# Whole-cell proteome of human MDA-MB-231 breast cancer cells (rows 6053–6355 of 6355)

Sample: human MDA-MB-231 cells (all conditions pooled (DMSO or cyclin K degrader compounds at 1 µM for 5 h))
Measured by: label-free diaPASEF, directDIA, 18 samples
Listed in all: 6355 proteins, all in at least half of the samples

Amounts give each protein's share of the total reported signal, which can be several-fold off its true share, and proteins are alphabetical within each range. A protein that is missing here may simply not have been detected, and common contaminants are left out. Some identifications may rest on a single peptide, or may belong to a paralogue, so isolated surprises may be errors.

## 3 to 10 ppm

| gene name | description |
| --- | --- |
| ABCB10 | ATP-binding cassette sub-family B member 10, mitochondrial |
| ABRAXAS1 | BRCA1-A complex subunit Abraxas 1 |
| ACADS | Short-chain specific acyl-CoA dehydrogenase, mitochondrial |
| AGAP5/AGAP11 | Arf-GAP with GTPase, ANK repeat and PH domain-containing protein 5 |
| ALMS1 | Centrosome-associated protein ALMS1 |
| AMDHD2 | N-acetylglucosamine-6-phosphate deacetylase |
| ANGPTL2 | Angiopoietin-related protein 2 |
| ANKRD27 | Ankyrin repeat domain-containing protein 27 |
| AP5M1 | AP-5 complex subunit mu-1 |
| APBA3 | Amyloid-beta A4 precursor protein-binding family A member 3 |
| ARHGEF11 | Rho guanine nucleotide exchange factor 11 |
| ARHGEF17 | Rho guanine nucleotide exchange factor 17 |
| ARMC9 | LisH domain-containing protein ARMC9 |
| ASB3 | Ankyrin repeat and SOCS box protein 3 |
| ATF6 | Cyclic AMP-dependent transcription factor ATF-6 alpha |
| ATF6B | Cyclic AMP-dependent transcription factor ATF-6 beta |
| ATG4C | Cysteine protease ATG4C |
| ATP11A | Phospholipid-transporting ATPase IH |
| BRD1 | Bromodomain-containing protein 1 |
| CBX4 | E3 SUMO-protein ligase CBX4 |
| CCDC77 | Coiled-coil domain-containing protein 77 |
| CCDC88C | Protein Daple |
| CCM2 | Cerebral cavernous malformations 2 protein |
| CCPG1 | Cell cycle progression protein 1 |
| CCSER2 | Serine-rich coiled-coil domain-containing protein 2 |
| CDR2 | Cerebellar degeneration-related protein 2 |
| CEMIP2 | Cell surface hyaluronidase CEMIP2 |
| CENPM | Centromere protein M |
| CENPO | Centromere protein O |
| CEP152 | Centrosomal protein of 152 kDa |
| CEP192 | Centrosomal protein of 192 kDa |
| CEP89 | Centrosomal protein of 89 kDa |
| CHD1L | Chromodomain-helicase-DNA-binding protein 1-like |
| CNTNAP1 | Contactin-associated protein 1 |
| CORO2B | Coronin-2B |
| CRADD | Death domain-containing protein CRADD |
| CUEDC1 | CUE domain-containing protein 1 |
| CYP20A1 | Cytochrome P450 20A1 |
| DCAF15 | DDB1- and CUL4-associated factor 15 |
| DCAKD | Dephospho-CoA kinase domain-containing protein |
| DCP2 | m7GpppN-mRNA hydrolase |
| DDX28 | Probable ATP-dependent RNA helicase DDX28 |
| DECR2 | Peroxisomal 2,4-dienoyl-CoA reductase [(3E)-enoyl-CoA-producing] |
| DGCR8 | Microprocessor complex subunit DGCR8 |
| DHX34 | Probable ATP-dependent RNA helicase DHX34 |
| DIP2A | Disco-interacting protein 2 homolog A |
| DKK1 | Dickkopf-related protein 1 |
| DNAJC25 | DnaJ homolog subfamily C member 25 |
| DOCK2 | Dedicator of cytokinesis protein 2 |
| DOLPP1 | Dolichyldiphosphatase 1 |
| DPAGT1 | UDP-N-acetylglucosamine--dolichyl-phosphate N-acetylglucosaminephosphotransferase |
| DROSHA | Ribonuclease 3 |
| DUSP14 | Dual specificity protein phosphatase 14 |
| DYM | Dymeclin |
| EGR1 | Early growth response protein 1 |
| ELOA | Elongin-A |
| ESPL1 | Separin |
| ESRRB/ESRRA | Steroid hormone receptor ERR2 |
| EXO1 | Exonuclease 1 |
| EYA3 | Protein phosphatase EYA3 |
| FAAP100 | Fanconi anemia core complex-associated protein 100 |
| FADS3 | Fatty acid desaturase 3 |
| FAM193A | Protein FAM193A |
| FAM234A | Protein FAM234A |
| FAM53C | Protein FAM53C |
| FANCG | Fanconi anemia group G protein |
| FANCI | Fanconi anemia group I protein |
| FBXO11 | F-box only protein 11 |
| FDFT1 | Squalene synthase |
| FHOD3 | FH1/FH2 domain-containing protein 3 |
| FIRRM | FIGNL1-interacting regulator of recombination and mitosis |
| FMN1 | Formin-1 |
| FRA10AC1 | Protein FRA10AC1 |
| FRMD4A | FERM domain-containing protein 4A |
| FRMD5 | FERM domain-containing protein 5 |
| FRS2 | Fibroblast growth factor receptor substrate 2 |
| G0S2 | G0/G1 switch protein 2 |
| GATA4/GATA6 | Transcription factor GATA-4 |
| GNB5 | Guanine nucleotide-binding protein subunit beta-5 |
| GON7 | EKC/KEOPS complex subunit GON7 |
| GPBP1 | Vasculin |
| GPR180 | Integral membrane protein GPR180 |
| GPSM2 | G-protein-signaling modulator 2 |
| GTPBP2 | GTP-binding protein 2 |
| GUF1 | Translation factor GUF1, mitochondrial |
| HABP4 | Intracellular hyaluronan-binding protein 4 |
| HEATR5A | HEAT repeat-containing protein 5A |
| HID1 | Protein HID1 |
| HRH1 | Histamine H1 receptor |
| HTRA1 | Serine protease HTRA1 |
| HYLS1 | Centriolar and ciliogenesis-associated protein HYLS1 |
| ICAM2 | Intercellular adhesion molecule 2 |
| IDNK | Probable gluconokinase |
| IER2 | Immediate early response gene 2 protein |
| IPO13 | Importin-13 |
| ISYNA1 | Inositol-3-phosphate synthase 1 |
| ITGB2 | Integrin beta-2 |
| KCTD2 | BTB/POZ domain-containing protein KCTD2 |
| KCTD21 | BTB/POZ domain-containing protein KCTD21 |
| KDELR2 | ER lumen protein-retaining receptor 2 |
| KDM2B | Lysine-specific demethylase 2B |
| KDM3A | Lysine-specific demethylase 3A |
| KDM5A | Lysine-specific demethylase 5A |
| KDM6A | Lysine-specific demethylase 6A |
| KLF5 | Krueppel-like factor 5 |
| KMT2D | Histone-lysine N-methyltransferase 2D |
| L2HGDH | L-2-hydroxyglutarate dehydrogenase, mitochondrial |
| LAMC2 | Laminin subunit gamma-2 |
| LATS1 | Serine/threonine-protein kinase LATS1 |
| LDLRAP1 | Low density lipoprotein receptor adapter protein 1 |
| LIN9 | Protein lin-9 homolog |
| LIX1L | LIX1-like protein |
| LONP2 | Lon protease homolog 2, peroxisomal |
| LPGAT1 | Acyl-CoA:lysophosphatidylglycerol acyltransferase 1 |
| LRRC1 | Leucine-rich repeat-containing protein 1 |
| LRRC8E | Volume-regulated anion channel subunit LRRC8E |
| MAN2B2 | Epididymis-specific alpha-mannosidase |
| MAP3K6 | Mitogen-activated protein kinase kinase kinase 6 |
| MCL1 | Induced myeloid leukemia cell differentiation protein Mcl-1 |
| MED13L | Mediator of RNA polymerase II transcription subunit 13-like |
| MED26 | Mediator of RNA polymerase II transcription subunit 26 |
| METTL15/METTL15P1 | 12S rRNA N(4)-cytidine methyltransferase METTL15 |
| METTL18 | Histidine protein methyltransferase 1 homolog |
| MIGA1 | Mitoguardin 1 |
| MLLT10 | Protein AF-10 |
| MNT | Max-binding protein MNT |
| MROH1 | Maestro heat-like repeat-containing protein family member 1 |
| MRTFA | Myocardin-related transcription factor A |
| MT-ND5 | NADH-ubiquinone oxidoreductase chain 5 |
| MTERF3 | Transcription termination factor 3, mitochondrial |
| MTG1 | Mitochondrial ribosome-associated GTPase 1 |
| MTMR3 | Phosphatidylinositol-3,5-bisphosphate 3-phosphatase MTMR3 |
| MTSS2 | Protein MTSS 2 |
| NAA38 | N-alpha-acetyltransferase 38, NatC auxiliary subunit |
| NACC2 | Nucleus accumbens-associated protein 2 |
| NAXD | ATP-dependent (S)-NAD(P)H-hydrate dehydratase |
| NCS1 | Neuronal calcium sensor 1 |
| NEURL4 | Neuralized-like protein 4 |
| NFAT5 | Nuclear factor of activated T-cells 5 |
| NHSL3 | NHS-like protein 3 |
| NME3 | Nucleoside diphosphate kinase 3 |
| NQO1 | NAD(P)H dehydrogenase [quinone] 1 |
| NR1H2/NR1H3 | Oxysterols receptor LXR-beta |
| O60344 |  |
| OPA3 | Optic atrophy 3 protein |
| PAGR1 | PAXIP1-associated glutamate-rich protein 1 |
| PAN3 | PAN2-PAN3 deadenylation complex subunit PAN3 |
| PANX1 | Pannexin-1 |
| PDZD8 | PDZ domain-containing protein 8 |
| PHF12 | PHD finger protein 12 |
| PIR | Pirin |
| PMS1 | PMS1 protein homolog 1 |
| PNPLA8 | Calcium-independent phospholipase A2-gamma |
| PRKAA2 | 5'-AMP-activated protein kinase catalytic subunit alpha-2 |
| PTP4A1 | Protein tyrosine phosphatase type IVA 1 |
| PTPMT1 | Phosphatidylglycerophosphatase and protein-tyrosine phosphatase 1 |
| QPCTL | Glutaminyl-peptide cyclotransferase-like protein |
| R3HDM2 | R3H domain-containing protein 2 |
| RAB11A | Ras-related protein Rab-11A |
| RAB27B | Ras-related protein Rab-27B |
| RAB28 | Ras-related protein Rab-28 |
| RALGAPA1 | Ral GTPase-activating protein subunit alpha-1 |
| RAPGEF2 | Rap guanine nucleotide exchange factor 2 |
| RASGRP1 | RAS guanyl-releasing protein 1 |
| RC3H1 | Roquin-1 |
| RFC1 | Replication factor C subunit 1 |
| RFFL | E3 ubiquitin-protein ligase rififylin |
| RFX5 | DNA-binding protein RFX5 |
| RFXAP | Regulatory factor X-associated protein |
| RGL2 | Ral guanine nucleotide dissociation stimulator-like 2 |
| RHBDD2 | Rhomboid domain-containing protein 2 |
| RNF115 | E3 ubiquitin-protein ligase RNF115 |
| RNF168 | E3 ubiquitin-protein ligase RNF168 |
| RTN4IP1 | NAD(P)H oxidoreductase RTN4IP1, mitochondrial |
| RUNDC1 | RUN domain-containing protein 1 |
| SAPCD2 | Suppressor APC domain-containing protein 2 |
| SEC14L1 | SEC14-like protein 1 |
| SENP8 | Sentrin-specific protease 8 |
| SIDT2 | SID1 transmembrane family member 2 |
| SIX1 | Homeobox protein SIX1 |
| SLC25A12 | Electrogenic aspartate/glutamate antiporter SLC25A12, mitochondrial |
| SLC36A4 | Neutral amino acid uniporter 4 |
| SLC9A6 | Sodium/hydrogen exchanger 6 |
| SMPD4 | Sphingomyelin phosphodiesterase 4 |
| SNUPN | Snurportin-1 |
| SNX30 | Sorting nexin-30 |
| SPG11 | Spatacsin |
| SPRED1 | Sprouty-related, EVH1 domain-containing protein 1 |
| SRF | Serum response factor |
| STARD4 | StAR-related lipid transfer protein 4 |
| STBD1 | Starch-binding domain-containing protein 1 |
| STXBP4 | Syntaxin-binding protein 4 |
| SUFU | Suppressor of fused homolog |
| SYNE2 | Nesprin-2 |
| SYNE3 | Nesprin-3 |
| TAF6L | TAF6-like RNA polymerase II p300/CBP-associated factor-associated factor 65 kDa subunit 6L |
| TANC1 | Protein TANC1 |
| TATDN2 | 3'-5' RNA nuclease TATDN2 |
| TBC1D22B | TBC1 domain family member 22B |
| TCEAL3 | Transcription elongation factor A protein-like 3 |
| TCTN3 | Tectonic-3 |
| TEFM | Transcription elongation factor, mitochondrial |
| TEPSIN | AP-4 complex accessory subunit Tepsin |
| TEX2 | Testis-expressed protein 2 |
| TM7SF3 | Transmembrane 7 superfamily member 3 |
| TMEM258 | Dolichyl-diphosphooligosaccharide--protein glycosyltransferase subunit TMEM258 |
| TMEM70 | Transmembrane protein 70, mitochondrial |
| TNRC6A | Trinucleotide repeat-containing gene 6A protein |
| TOMM6 | Mitochondrial import receptor subunit TOM6 homolog |
| TOR2A | Torsin-2A |
| TRAF3 | TNF receptor-associated factor 3 |
| TRIM65 | E3 ubiquitin-protein ligase TRIM65 |
| TRPT1 | tRNA 2'-phosphotransferase 1 |
| TRUB2 | Pseudouridylate synthase TRUB2, mitochondrial |
| TSPAN6 | Tetraspanin-6 |
| TSTD2 | Thiosulfate sulfurtransferase/rhodanese-like domain-containing protein 2 |
| TTC28 | Tetratricopeptide repeat protein 28 |
| TTC33 | Tetratricopeptide repeat protein 33 |
| TTYH3 | Protein tweety homolog 3 |
| TYMP | Thymidine phosphorylase |
| UBE3B | Ubiquitin-protein ligase E3B |
| USF2 | Upstream stimulatory factor 2 |
| USP34 | Ubiquitin carboxyl-terminal hydrolase 34 |
| USP6NL | USP6 N-terminal-like protein |
| VEZF1 | Vascular endothelial zinc finger 1 |
| VPS13B | Intermembrane lipid transfer protein VPS13B |
| VPS13C | Intermembrane lipid transfer protein VPS13C |
| VPS41 | Vacuolar protein sorting-associated protein 41 homolog |
| WDR7 | WD repeat-containing protein 7 |
| WDSUB1 | WD repeat, SAM and U-box domain-containing protein 1 |
| WEE1 | Wee1-like protein kinase |
| WRN | Bifunctional 3'-5' exonuclease/ATP-dependent helicase WRN |
| ZBTB1 | Zinc finger and BTB domain-containing protein 1 |
| ZBTB21 | Zinc finger and BTB domain-containing protein 21 |
| ZC3H12C | Probable ribonuclease ZC3H12C |
| ZER1 | Protein zer-1 homolog |
| ZFHX3 | Zinc finger homeobox protein 3 |
| ZHX1 | Zinc fingers and homeoboxes protein 1 |
| ZNF131 | Zinc finger protein 131 |
| ZNF24 | Zinc finger protein 24 |
| ZNF318 | Zinc finger protein 318 |
| ZZZ3 | ZZ-type zinc finger-containing protein 3 |

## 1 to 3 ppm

| gene name | description |
| --- | --- |
| ACER3 | Alkaline ceramidase 3 |
| AMPD3 | AMP deaminase 3 |
| AP5S1 | AP-5 complex subunit sigma-1 |
| APPBP2 | Amyloid protein-binding protein 2 |
| ARF3 | ADP-ribosylation factor 3 |
| CARD6 | Caspase recruitment domain-containing protein 6 |
| CCDC8 | Coiled-coil domain-containing protein 8 |
| CCDC90B | Coiled-coil domain-containing protein 90B, mitochondrial |
| CCHCR1 | Coiled-coil alpha-helical rod protein 1 |
| CDK16 | Cyclin-dependent kinase 16 |
| CENPI | Centromere protein I |
| CENPX | Centromere protein X |
| CERS6 | Ceramide synthase 6 |
| CKAP2L | Cytoskeleton-associated protein 2-like |
| DPH6 | Diphthine--ammonia ligase |
| EXD2 | Exonuclease 3'-5' domain-containing protein 2 |
| FBH1 | F-box DNA helicase 1 |
| GALNS | N-acetylgalactosamine-6-sulfatase |
| GGACT | Gamma-glutamylaminecyclotransferase |
| GRK5/GRK6 | G protein-coupled receptor kinase 5 |
| ICMT | Protein-S-isoprenylcysteine O-methyltransferase |
| IFT172 | Intraflagellar transport protein 172 homolog |
| KIF18B | Kinesin-like protein KIF18B |
| LACC1 | Purine nucleoside phosphorylase LACC1 |
| MAP3K1 | Mitogen-activated protein kinase kinase kinase 1 |
| MAPK8IP3 | C-Jun-amino-terminal kinase-interacting protein 3 |
| MGAT5 | Alpha-1,6-mannosylglycoprotein 6-beta-N-acetylglucosaminyltransferase A |
| MT-ND4 | NADH-ubiquinone oxidoreductase chain 4 |
| MTFR1 | Mitochondrial fission regulator 1 |
| NAAA | N-acylethanolamine-hydrolyzing acid amidase |
| NOS1AP | Carboxyl-terminal PDZ ligand of neuronal nitric oxide synthase protein |
| ODC1 | Ornithine decarboxylase |
| PDE8B | High affinity cAMP-specific and IBMX-insensitive 3',5'-cyclic phosphodiesterase 8B |
| PHF2 | Lysine-specific demethylase PHF2 |
| PIP5K1C | Phosphatidylinositol 4-phosphate 5-kinase type-1 gamma |
| PLD1 | Phospholipase D1 |
| PLEKHM1 | Pleckstrin homology domain-containing family M member 1 |
| PPP1R37 | Protein phosphatase 1 regulatory subunit 37 |
| SCAI | Protein SCAI |
| SENP2 | Sentrin-specific protease 2 |
| SETMAR | Histone-lysine N-methyltransferase SETMAR |
| SGCB | Beta-sarcoglycan |
| SGMS2 | Phosphatidylcholine:ceramide cholinephosphotransferase 2 |
| SLC25A14 | Brain mitochondrial carrier protein 1 |
| SLC25A17 | Peroxisomal membrane protein PMP34 |
| SLC41A3 | Solute carrier family 41 member 3 |
| SMUG1 | Single-strand selective monofunctional uracil DNA glycosylase |
| SNRNP35 | U11/U12 small nuclear ribonucleoprotein 35 kDa protein |
| SUPT20H | Transcription factor SPT20 homolog |
| SUPT3H | Transcription initiation protein SPT3 homolog |
| TEP1 | Telomerase protein component 1 |
| TLCD1 | TLC domain-containing protein 1 |
| TMEM14DP/TMEM14B | Transmembrane protein 14DP |
| TMEM38B | Trimeric intracellular cation channel type B |
| TNRC6C | Trinucleotide repeat-containing gene 6C protein |
| TYW3 | tRNA wybutosine-synthesizing protein 3 homolog |
| UBE2J1 | Ubiquitin-conjugating enzyme E2 J1 |
| XRCC3 | DNA repair protein XRCC3 |

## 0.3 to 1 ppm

| gene | description |
| --- | --- |
| CENPP | Centromere protein P |
| DOP1B | Protein DOP1B |
| IFT43 | Intraflagellar transport protein 43 homolog |